== Lipids in whole blood of healthy humans by positive-mode LC-MS (rows 1–214 of 429) ==

Whole blood from healthy donors was extracted with cold methanol and analysed by reversed-phase liquid chromatography–mass spectrometry in positive ion mode. This mode captures choline-containing phospholipids, sphingomyelins, ceramides, glycerolipids, cholesteryl esters and acylcarnitines. The donors were the healthy reference group for a study of maple syrup urine disease, a recessive disorder of branched-chain amino acid catabolism.

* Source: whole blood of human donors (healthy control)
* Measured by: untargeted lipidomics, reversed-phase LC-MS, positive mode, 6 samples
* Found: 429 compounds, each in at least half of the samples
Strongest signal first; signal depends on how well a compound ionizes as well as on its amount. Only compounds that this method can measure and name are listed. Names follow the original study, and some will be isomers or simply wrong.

* PC 34:2
* SM 42:2;O2
* PC 34:1
* PC 36:2
* SM 34:1;O2
* PC 36:4
* SM 40:1;O2
* LPC 16:0
* PC 38:6
* PC 36:1
* PC 36:3
* PC 38:4
* LPC 18:0
* SM 42:3;O2
* PC 32:0
* SM 40:2;O2
* SM 36:1;O2
* SM 41:1;O2
* Cer 18:1;O2/24:1
* PC 15:1_16:0
* Cholesterol
* PC 34:0
* PC 38:3
* TG 16:0_16:1_18:2
* Cer 18:1;O2/24:0
* SM 32:1;O2
* SM 34:2;O2
* TG 18:1_18:1_18:2
* SM 38:1;O2
* SM 33:1;O2
* TG 18:1_18:2_18:2
* LPC 18:2
* TG 16:0_16:0_18:1
* PC 32:1
* SM 44:1;O2
* SM 41:2;O2
* CAR 18:1
* LPC 18:1
* PC P-18:1
* PC 33:1
* CE 18:2
* SM 36:2;O2
* TG 16:0_18:2_18:3
* PC 15:1_18:1
* TG 18:1_18:2_18:3
* SM 44:2;O2
* PC O-15:1_22:4
* PC O-34:1
* PC 35:5
* PC O-13:1_20:4
* CAR 16:0
* Cer 18:1;O2/22:0
* PC O-13:1_22:5
* PC 15:2_16:0
* TG 14:0_16:0_18:1
* PC 34:3
* PC 18:2_15:1
* PC O-15:1_22:5
* SM 39:1;O2
* SM 43:1;O2
* TG 12:0_16:0_18:1
* PC O-36:4
* PC 35:2
* PC O-38:4
* CAR 18:0
* PC 35:1
* PC O-31:2
* CE 20:4
* TG 18:0_18:1_18:1
* TG 12:0_18:1_18:2
* PC 40:6
* PC O-15:1_18:1
* PC O-18:4_18:1
* PC O-32:0
* SM 35:1;O2
* PC 36:5
* PC O-34:0
* PC O-36:2
* SM 42:1;O2
* PC O-38:5
* PC O-15:1_22:6
* SM 43:2;O2
* SM 44:3;O2
* TG 18:1_18:2_20:3
* Cer 18:2;O2/24:1
* PC O-34:3
* PC 40:5
* SM 38:2;O2
* PC 37:4
* LPC P-13:0
* PC 38:2
* PC 35:6
* PC 32:2
* PC O-15:2_18:1
* TG 18:2_18:2_18:3
* PC O-34:2
* CAR 18:2
* TG 12:0_14:0_18:1
* LPC 20:4
* PC 40:4
* TG 18:0_18:1_20:4
* Cer 20:1;O2/24:0
* Cer 18:1;O2/16:0
* PC 30:0
* TG 15:0_16:0_18:1
* PC 31:0
* TG 16:0_17:1_18:1
* PC O-40:6
* PC 13:0_16:0
* Cer 18:0;O2/24:0
* TG 15:0_18:1_18:2
* SM 42:3;O3
* DG P-10:0_18:4
* CAR 22:3
* PC 33:2
* PC O-15:2_20:5
* DG 16:0_18:1
* TG 12:0_14:0_18:0
* TG 16:1_18:2_18:3
* TG 18:2_18:2_20:4
* DG 18:0_18:2
* PC 40:7
* PC P-15:2_20:4
* CE 18:3
* TG 12:0_14:0_16:0
* SM 42:1;O3
* PC O-15:1_22:3
* PC 37:5
* Cer 18:1;O2/20:0
* LPC O-16:0
* TG 15:0_16:0_18:2
* SPB 20:0;O2
* TG 17:0_18:1_18:2
* PC O-40:4
* PC O-38:6
* Cer 20:1;O2/24:1
* TG 17:0_18:1_18:1
* PC 33:4
* DG 18:1_18:2
* SM 36:0;O2
* PC O-44:5
* SM 37:1;O2
* SM 40:3;O2
* TG 14:0_18:2_18:3
* SM 34:1;O3
* TG 12:0_14:0_18:2
* Cer 16:1;O2/24:1
* SPHP 18:1
* Hex2Cer 18:1;O2/16:0
* TG 12:0_12:0_18:1
* PC 36:0
* Cer 18:0;O2/22:0
* TG 15:0_18:2_18:2
* PC 31:3
* TG 12:0_16:0_18:3
* TG 10:0_14:0_16:0
* PC 13:1_16:0
* PC O-15:2_22:6
* Hex3Cer 18:1;O2/24:0
* Cer 18:1;O2/18:0
* TG 16:0_17:0_18:1
* CE 20:5
* PC O-13:1_18:2
* DG 16:0_18:2
* PC O-42:4
* CAR 3:0
* Cer 18:0;O/24:0
* SM 32:0;O2
* PC O-14:1_22:4
* Cer 18:2;O2/23:0
* PC 31:1
* SM 41:3;O2
* CAR 23:3
* LPC P-18:0
* TG 20:1_18:1_18:2
* PC 35:3
* PC O-42:2
* PC 37:3
* Cer 19:1;O2/24:0
* PC 34:4
* PC O-42:5
* SM 30:1;O2
* SPHP 18:0;O2
* PC O-44:6
* TG 14:0_15:0_18:1
* PC 37:2
* CE 22:6
* DG 18:1_18:3
* PC 35:4
* Cer 45:4;O2
* TG 12:0_12:0_14:0
* LPC 16:1
* PC 15:0_22:6
* Cer 17:0;O3/24:1
* SM 42:2;O3
* Hex2Cer 18:1;O2/24:1
* SM 39:2;O2
* SM 36:3;O2
* PC O-37:2
* PC O-36:0
* SM 42:0;O3
* DG 18:0_18:1
* TG 15:0_16:1_18:2
* PC O-17:1_22:4
* LPC O-18:0
* LPC 14:0
* PC O-40:3
* TG 18:1_18:2_22:5
* PC 33:3
* PC O-13:1_20:5
* PC 30:1
* SM 34:0;O3
* TG 18:1_18:1_20:1
* TG 18:1_18:2_22:6

Phosphatidylcholines such as PC 34:2 and PC 34:1 and sphingomyelins such as SM 42:2;O2 and SM 34:1;O2 lead the list, consistent with the outer membrane leaflet of blood cells and plasma lipoproteins, with LPC 16:0 the main lysophospholipid. Triacylglycerols, ceramides and long-chain acylcarnitines such as CAR 18:1 and CAR 16:0 are also prominent. Cholesterol and cholesteryl esters ionize poorly under these conditions, so their rank understates their true abundance.